Liver proteome of male FAAH S268D mice on a high-fat, high-fructose, high-cholesterol diet (rows 1–214 of 6446)

Livers were taken from male FAAH S268D knock-in mice fed a diet rich in fat, fructose and cholesterol for about four weeks. The mice had received a subcutaneous vehicle injection two weeks earlier. The S268D substitution in fatty acid amide hydrolase impairs breakdown of N-acyl taurines, conjugates of fatty acids and taurine, while other FAAH substrates are still hydrolysed.

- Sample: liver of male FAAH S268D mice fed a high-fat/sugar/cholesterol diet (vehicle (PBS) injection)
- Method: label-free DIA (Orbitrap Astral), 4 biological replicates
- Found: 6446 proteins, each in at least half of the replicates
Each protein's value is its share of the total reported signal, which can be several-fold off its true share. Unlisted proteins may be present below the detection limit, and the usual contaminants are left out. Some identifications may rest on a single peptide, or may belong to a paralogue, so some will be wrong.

rank,gene name,protein name,amount (%),seen in
1,Hbb-bs,Beta-globin,4.6,4/4
2,Hba,Hemoglobin subunit alpha,3,4/4
3,Fabp1,"Fatty acid-binding protein, liver",1.9,4/4
4,Ca3,Carbonic anhydrase 3,1.7,4/4
5,Cps1,"Carbamoyl-phosphate synthase [ammonia], mitochondrial",1.6,4/4
6,Aldob,Fructose-bisphosphate aldolase B,1.3,4/4
7,Gstp1,Glutathione S-transferase P 1,1.1,4/4
8,Bhmt,Betaine--homocysteine S-methyltransferase 1,1,4/4
9,Ass1,Argininosuccinate synthase,1,4/4
10,Bhmt2,S-methylmethionine--homocysteine S-methyltransferase BHMT2,0.98,4/4
11,Gapdh,Glyceraldehyde-3-phosphate dehydrogenase,0.96,4/4
12,Acaa2,"3-ketoacyl-CoA thiolase, mitochondrial",0.89,4/4
13,H2ac4/H2ac6/H2ac7/…,Histone H2A type 1-B,0.86,4/4
14,Gsta3,Glutathione S-transferase A3,0.73,4/4
15,Hmgcs2,"Hydroxymethylglutaryl-CoA synthase, mitochondrial",0.73,4/4
16,Sod1,Superoxide dismutase [Cu-Zn],0.72,4/4
17,Arg1,Arginase-1,0.71,4/4
18,Atp5f1a,"ATP synthase F(1) complex subunit alpha, mitochondrial",0.7,4/4
19,Alb,Albumin,0.66,4/4
20,Scp2,Sterol carrier protein 2,0.65,4/4
21,Eef1a1,Elongation factor 1-alpha 1,0.64,4/4
22,Adh1,Alcohol dehydrogenase 1,0.64,4/4
23,Fbp1,"Fructose-1,6-bisphosphatase 1",0.57,4/4
24,Atp5f1b,"ATP synthase F(1) complex catalytic subunit beta, mitochondrial",0.56,4/4
25,Prdx1,Peroxiredoxin-1,0.53,4/4
26,Aldh2,"Aldehyde dehydrogenase, mitochondrial",0.5,4/4
27,Gnmt,Glycine N-methyltransferase,0.48,4/4
28,Mdh1,"Malate dehydrogenase, cytoplasmic",0.48,4/4
29,Rgn,Regucalcin,0.48,4/4
30,Ahcy,Adenosylhomocysteinase,0.47,4/4
31,Rida,2-iminobutanoate/2-iminopropanoate deaminase,0.46,4/4
32,Glud1,"Glutamate dehydrogenase 1, mitochondrial",0.45,4/4
33,Actb,"Actin, cytoplasmic 1",0.45,4/4
34,Sord,Sorbitol dehydrogenase,0.43,4/4
35,Cat,Catalase,0.42,4/4
36,Gstm2,Glutathione S-transferase Mu 2,0.42,4/4
37,Akr1c6,Estradiol 17 beta-dehydrogenase 5,0.4,4/4
38,Uox,Uricase,0.4,4/4
39,Mgst1,Microsomal glutathione S-transferase 1,0.39,4/4
40,Cyb5a,Cytochrome b5,0.39,4/4
41,Ddt,D-dopachrome decarboxylase,0.39,4/4
42,Selenbp2,Selenium-binding protein 2,0.37,4/4
43,Gstm1,Glutathione S-transferase Mu 1,0.36,4/4
44,Eno1,Alpha-enolase,0.36,4/4
45,Fah,Fumarylacetoacetase,0.36,4/4
46,Got2,"Aspartate aminotransferase, mitochondrial",0.36,4/4
47,Aldh1a1,Aldehyde dehydrogenase 1A1,0.35,4/4
48,Otc,"Ornithine transcarbamylase, mitochondrial",0.35,4/4
49,Ces3a,Carboxylesterase 3A,0.35,4/4
50,Dbi,Acyl-CoA-binding protein,0.34,4/4
51,Aldh1l1,Cytosolic 10-formyltetrahydrofolate dehydrogenase,0.34,4/4
52,Hspd1,"60 kDa heat shock protein, mitochondrial",0.33,4/4
53,Gpx1,Glutathione peroxidase 1,0.33,4/4
54,Etfb,Electron transfer flavoprotein subunit beta,0.33,4/4
55,Hspe1,"10 kDa heat shock protein, mitochondrial",0.32,4/4
56,Inmt,Indolethylamine N-methyltransferase,0.32,4/4
57,Ldha,L-lactate dehydrogenase A chain,0.31,4/4
58,Hsp90ab1,Heat shock protein HSP 90-beta,0.3,4/4
59,Prdx6,Peroxiredoxin-6,0.3,4/4
60,Etfa,"Electron transfer flavoprotein subunit alpha, mitochondrial",0.29,4/4
61,Tkfc,Triokinase/FMN cyclase,0.29,4/4
62,Slc25a5,ADP/ATP translocase 2,0.29,4/4
63,Txn,Thioredoxin,0.26,4/4
64,Hspa5,Endoplasmic reticulum chaperone BiP,0.26,4/4
65,Aldh1a7,"Aldehyde dehydrogenase, cytosolic 1",0.25,4/4
66,Glul,Glutamine synthetase,0.25,4/4
67,Hspa2,Heat shock-related 70 kDa protein 2,0.25,4/4
68,H4c1,Histone H4,0.24,4/4
69,Aldh6a1,"Methylmalonate-semialdehyde/malonate-semialdehyde dehydrogenase [acylating], mitochondrial",0.24,4/4
70,Ephx2,Bifunctional epoxide hydrolase 2,0.24,4/4
71,P4hb,Protein disulfide-isomerase,0.24,4/4
72,Hspa8,Heat shock cognate 71 kDa protein,0.24,4/4
73,Acat1,"Acetyl-CoA acetyltransferase, mitochondrial",0.24,4/4
74,Hpd,4-hydroxyphenylpyruvate dioxygenase,0.23,4/4
75,Krt8,"Keratin, type II cytoskeletal 8",0.23,4/4
76,Glo1,Lactoylglutathione lyase,0.23,4/4
77,Ndufa4,Cytochrome c oxidase subunit NDUFA4,0.23,4/4
78,Mdh2,"Malate dehydrogenase, mitochondrial",0.22,4/4
79,Pc,"Pyruvate carboxylase, mitochondrial",0.22,4/4
80,Cox4i1,"Cytochrome c oxidase subunit 4 isoform 1, mitochondrial",0.22,4/4
81,Apoa1,Apolipoprotein A-I,0.22,4/4
82,Ces1c,Carboxylesterase 1C,0.22,4/4
83,Krt18,"Keratin, type I cytoskeletal 18",0.21,4/4
84,Prdx5,"Peroxiredoxin-5, mitochondrial",0.21,4/4
85,Hspa9,"Stress-70 protein, mitochondrial",0.21,4/4
86,Mtco2,Cytochrome c oxidase subunit 2,0.21,4/4
87,Mat1a,S-adenosylmethionine synthase isoform type-1,0.21,4/4
88,Ces1d,Carboxylesterase 1D,0.21,4/4
89,Asl,Argininosuccinate lyase,0.2,4/4
90,Idh1,Isocitrate dehydrogenase [NADP] cytoplasmic,0.2,4/4
91,Cyp2e1,Cytochrome P450 2E1,0.2,4/4
92,Gstz1,Maleylacetoacetate isomerase,0.19,4/4
93,Ppia,Peptidyl-prolyl cis-trans isomerase A,0.18,4/4
94,Hadh,"Hydroxyacyl-coenzyme A dehydrogenase, mitochondrial",0.18,4/4
95,Pdia3,Protein disulfide-isomerase A3,0.18,4/4
96,Calr,Calreticulin,0.18,4/4
97,Sardh,"Sarcosine dehydrogenase, mitochondrial",0.18,4/4
98,Ugt2b17,UDP-glucuronosyltransferase 2B17,0.18,4/4
99,Pygl,"Glycogen phosphorylase, liver form",0.18,4/4
100,Hsp90b1,Endoplasmin,0.18,4/4
101,Rplp2,Large ribosomal subunit protein P2,0.18,4/4
102,Nme2,Nucleoside diphosphate kinase B,0.18,4/4
103,Aldh4a1,"Delta-1-pyrroline-5-carboxylate dehydrogenase, mitochondrial",0.18,4/4
104,Pcbd1,Pterin-4-alpha-carbinolamine dehydratase,0.18,4/4
105,Krt19,"Keratin, type I cytoskeletal 19",0.17,4/4
106,Decr1,"2,4-dienoyl-CoA reductase [(3E)-enoyl-CoA-producing], mitochondrial",0.17,4/4
107,Acadm,"Medium-chain specific acyl-CoA dehydrogenase, mitochondrial",0.16,4/4
108,Pgk1,Phosphoglycerate kinase 1,0.16,4/4
109,Fmo5,Flavin-containing monooxygenase 5,0.16,4/4
110,Atp5po,"ATP synthase peripheral stalk subunit OSCP, mitochondrial",0.16,4/4
111,Pklr,Pyruvate kinase PKLR,0.16,4/4
112,Tpi1,Triosephosphate isomerase,0.15,4/4
113,H3-5/H3-3a,Histone H3.3C,0.15,3/4
114,Adk,Adenosine kinase,0.15,4/4
115,Eci1,"Enoyl-CoA delta isomerase 1, mitochondrial",0.15,4/4
116,Cox6c,Cytochrome c oxidase subunit 6C,0.15,4/4
117,Acsl1,Long-chain-fatty-acid--CoA ligase 1,0.15,4/4
118,Tst,Thiosulfate sulfurtransferase,0.15,4/4
119,Gpd1,"Glycerol-3-phosphate dehydrogenase [NAD(+)], cytoplasmic",0.15,4/4
120,Cyp2d10,Cytochrome P450 2D10,0.14,4/4
121,Aldh7a1,Alpha-aminoadipic semialdehyde dehydrogenase,0.14,4/4
122,Cox5b,"Cytochrome c oxidase subunit 5B, mitochondrial",0.14,4/4
123,Cycs,"Cytochrome c, somatic",0.14,4/4
124,Atp5pd,"ATP synthase peripheral stalk subunit d, mitochondrial",0.14,4/4
125,Grhpr,Glyoxylate reductase/hydroxypyruvate reductase,0.13,4/4
126,Hadha,"Trifunctional enzyme subunit alpha, mitochondrial",0.13,4/4
127,Akr1a1,Aldo-keto reductase family 1 member A1,0.13,4/4
128,Ces1f,Carboxylesterase 1F,0.13,4/4
129,Atp5me,"ATP synthase F(0) complex subunit e, mitochondrial",0.13,4/4
130,Cyp2c29,Cytochrome P450 2C29,0.13,4/4
131,Hsd17b4,Peroxisomal multifunctional enzyme type 2,0.13,4/4
132,Adh5,Alcohol dehydrogenase class-3,0.13,4/4
133,Suclg1,"Succinate--CoA ligase [ADP/GDP-forming] subunit alpha, mitochondrial",0.13,4/4
134,Hibadh,"3-hydroxyisobutyrate dehydrogenase, mitochondrial",0.13,4/4
135,Park7,Parkinson disease protein 7 homolog,0.13,4/4
136,Rdh7,Retinol dehydrogenase 7,0.13,4/4
137,Pah,Phenylalanine-4-hydroxylase,0.13,4/4
138,Haao,"3-hydroxyanthranilate 3,4-dioxygenase",0.12,4/4
139,Uroc1,Urocanate hydratase,0.12,4/4
140,Mtarc2,Mitochondrial amidoxime reducing component 2,0.12,4/4
141,Pbld2,Phenazine biosynthesis-like domain-containing protein 2,0.12,4/4
142,Dmgdh,"Dimethylglycine dehydrogenase, mitochondrial",0.12,4/4
143,Pgrmc1,Membrane-associated progesterone receptor component 1,0.12,4/4
144,Abhd14b,Putative protein-lysine deacylase ABHD14B,0.12,4/4
145,Uqcrc1,"Cytochrome b-c1 complex subunit 1, mitochondrial",0.12,4/4
146,Rdh16,Retinol dehydrogenase 16,0.12,4/4
147,Hnrnpa2b1,Heterogeneous nuclear ribonucleoproteins A2/B1,0.12,4/4
148,Aco2,"Aconitate hydratase, mitochondrial",0.12,4/4
149,Hadhb,"Trifunctional enzyme subunit beta, mitochondrial",0.12,4/4
150,Lap3,Cytosol aminopeptidase,0.12,4/4
151,Atp5f1d,"ATP synthase F(1) complex subunit delta, mitochondrial",0.12,4/4
152,Echs1,"Enoyl-CoA hydratase, mitochondrial",0.12,4/4
153,Mif,Macrophage migration inhibitory factor,0.12,4/4
154,Atp5pb,"ATP synthase peripheral stalk subunit b, mitochondrial",0.12,4/4
155,Ehhadh,Peroxisomal bifunctional enzyme,0.12,4/4
156,Aldh1b1,"Aldehyde dehydrogenase X, mitochondrial",0.12,4/4
157,Ftl1,Ferritin light chain 1,0.11,4/4
158,Phb1,Prohibitin 1,0.11,4/4
159,Ndrg2,Protein NDRG2,0.11,4/4
160,Acat2,"Acetyl-CoA acetyltransferase, cytosolic",0.11,4/4
161,Acaa1b,"3-ketoacyl-CoA thiolase B, peroxisomal",0.11,4/4
162,Cox5a,"Cytochrome c oxidase subunit 5A, mitochondrial",0.11,4/4
163,Ugp2,UTP--glucose-1-phosphate uridylyltransferase,0.11,4/4
164,Ftcd,Formimidoyltransferase-cyclodeaminase,0.11,4/4
165,Rpsa,Small ribosomal subunit protein uS2,0.11,4/4
166,Acsm1,"Acyl-coenzyme A synthetase ACSM1, mitochondrial",0.11,4/4
167,Pebp1,Phosphatidylethanolamine-binding protein 1,0.11,4/4
168,Atp5pf,"ATP synthase peripheral stalk subunit F6, mitochondrial",0.11,4/4
169,Apoe,Apolipoprotein E,0.11,4/4
170,Cyp2d9,Cytochrome P450 2D9,0.11,4/4
171,Gcdh,"Glutaryl-CoA dehydrogenase, mitochondrial",0.11,4/4
172,Uqcrfs1,"Cytochrome b-c1 complex subunit Rieske, mitochondrial",0.11,4/4
173,Rps25,Small ribosomal subunit protein eS25,0.11,4/4
174,Acox1,Peroxisomal acyl-coenzyme A oxidase 1,0.11,4/4
175,Aldh3a2,Aldehyde dehydrogenase family 3 member A2,0.11,4/4
176,Ywhab,14-3-3 protein beta/alpha,0.1,4/4
177,Stard10,START domain-containing protein 10,0.1,4/4
178,Reep6,Receptor expression-enhancing protein 6,0.1,4/4
179,Hint1,Adenosine 5'-monophosphoramidase HINT1,0.1,4/4
180,Tubb4b,Tubulin beta-4B chain,0.1,4/4
181,Rpl12,Large ribosomal subunit protein uL11,0.1,4/4
182,H1-3,Histone H1.3,0.1,4/4
183,Ptms,Parathymosin,0.099,4/4
184,Eef2,Elongation factor 2,0.098,4/4
185,Suclg2,"Succinate--CoA ligase [GDP-forming] subunit beta, mitochondrial",0.098,4/4
186,Slc25a3,Solute carrier family 25 member 3,0.098,4/4
187,Akr1c14,3-alpha-hydroxysteroid dehydrogenase type 1,0.097,4/4
188,Aldh9a1,4-trimethylaminobutyraldehyde dehydrogenase,0.096,4/4
189,Cyp2c54,Cytochrome P450 2C54,0.095,4/4
190,Aox3,Aldehyde oxidase 3,0.095,4/4
191,Khk,Ketohexokinase,0.095,4/4
192,Cyb5r3,NADH-cytochrome b5 reductase 3,0.095,4/4
193,Nipsnap1,Protein NipSnap homolog 1,0.095,4/4
194,Pfn1,Profilin-1,0.094,4/4
195,Cyp3a11,Cytochrome P450 3A11,0.093,4/4
196,Ttc36,Tetratricopeptide repeat protein 36,0.093,4/4
197,Cfl1,Cofilin-1,0.093,4/4
198,Pdia6,Protein disulfide-isomerase A6,0.093,4/4
199,Got1,"Aspartate aminotransferase, cytoplasmic",0.092,4/4
200,Fasn,Fatty acid synthase,0.092,4/4
201,Mat2a,S-adenosylmethionine synthase isoform type-2,0.092,4/4
202,Atp5f1c,"ATP synthase F(1) complex subunit gamma, mitochondrial",0.091,4/4
203,Sdhb,"Succinate dehydrogenase [ubiquinone] iron-sulfur subunit, mitochondrial",0.091,4/4
204,Qdpr,Dihydropteridine reductase,0.091,4/4
205,Hsd17b10,3-hydroxyacyl-CoA dehydrogenase type-2,0.091,4/4
206,H1-4,Histone H1.4,0.09,4/4
207,Sod2,"Superoxide dismutase [Mn], mitochondrial",0.09,4/4
208,Esd,S-formylglutathione hydrolase,0.09,4/4
209,Slc27a2,Long-chain fatty acid transport protein 2,0.09,4/4
210,Aass,"Alpha-aminoadipic semialdehyde synthase, mitochondrial",0.089,4/4
211,Bphl,Serine hydrolase BPHL,0.088,4/4
212,Ppa1,Inorganic pyrophosphatase,0.088,4/4
213,Gpt,Alanine aminotransferase 1,0.088,4/4
214,Rps8,Small ribosomal subunit protein eS8,0.088,4/4

The most abundant proteins include urea-cycle enzymes (Cps1, Ass1, Arg1, Otc), methionine-cycle enzymes (Bhmt, Gnmt, Ahcy) and liver fatty acid-binding protein. Hemoglobin chains lead the list because liver holds a lot of blood.